== Sus scrofa Tyrosine-protein kinase (SRC) ==

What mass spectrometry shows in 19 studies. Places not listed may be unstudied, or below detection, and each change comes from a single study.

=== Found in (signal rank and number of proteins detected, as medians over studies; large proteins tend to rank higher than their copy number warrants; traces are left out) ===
  lung — #1300 of 6100 (1 study)
  stomach fundus — #890 of 2400 (1 study)
  blood plasma — #640 of 1000 (1 study)
  granulosa cells — #1400 of 4300 (1 study)
  cecum — #1300 of 3500 (1 study)
  jejunum — #1300 of 3500 (1 study)
  caudate nucleus — #1600 of 5100 (1 study)
  distal colon — #1300 of 3200 (1 study)
  lung lower lobe — #1300 of 3200 (1 study)
  lung upper lobe — #1300 of 2900 (1 study)
  pancreas — #1900 of 6500 (2 studies, 1800 to 2100)
  stomach pylorus — #1400 of 3000 (1 study)
  ileum — #1500 of 3300 (1 study)
  kidney — #1600 of 3300 (1 study)
  lung — #1900 of 4600 (1 study)
  duodenum — #1600 of 3500 (1 study)
  artery — #1400 of 2100 (1 study)
  right atrium — #2200 of 5200 (1 study)
  left atrium — #2300 of 5200 (1 study)
  cerebral cortex — #2200 of 4600 (1 study)
  anterior pituitary cells — #2900 of 6400 (1 study)
  right ventricle — #2500 of 5000 (1 study)
  left ventricle — #2600 of 5000 (1 study)
  proximal colon — #2300 of 3500 (1 study)
  liver — #2900 of 5600 (1 study)
  pancreatic ductal organoids — #3800 of 8300 (1 study)
  endometrium — #3100 of 5100 (1 study)
  longissimus dorsi muscle — #3200 of 5100 (1 study)

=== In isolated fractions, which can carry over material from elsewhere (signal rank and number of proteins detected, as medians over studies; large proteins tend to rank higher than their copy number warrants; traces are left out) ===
  gastric parietal cells, tubulovesicles — #280 of 2400 (1 study)
  seminal plasma, extracellular vesicles — #270 of 1800 (1 study)
  gastric parietal cells, stimulation-associated vesicles — #560 of 2400 (1 study)

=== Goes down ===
  longissimus dorsi muscle of large-body Lijiang pigs | 6 months vs 0 months old, large-body Lijiang pigs | quantified only in large 0 mo (n=3)